## Adgrg1 Adhesion G-protein coupled receptor G1 in Cricetulus griseus [G3I3K5]

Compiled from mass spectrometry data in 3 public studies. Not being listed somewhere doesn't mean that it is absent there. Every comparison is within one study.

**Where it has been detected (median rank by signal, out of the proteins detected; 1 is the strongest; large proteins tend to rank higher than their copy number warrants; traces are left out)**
CHO-K1GS cells; #2300 of 4700 (1 study)

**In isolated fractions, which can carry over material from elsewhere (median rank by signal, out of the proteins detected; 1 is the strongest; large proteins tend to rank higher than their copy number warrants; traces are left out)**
CHO-K1 cells, extracellular vesicles; #41 of 280 (1 study)
CHO-K1 cells, microvesicles; #71 of 300 (1 study)
CHO cells, culture medium; #160 of 1400 (1 study)

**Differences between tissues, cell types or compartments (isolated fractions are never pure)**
small extracellular vesicles vs microvesicles, late death phase [Cricetulus griseus CHO-K1 cells]: quantified only in EV late death (n=2)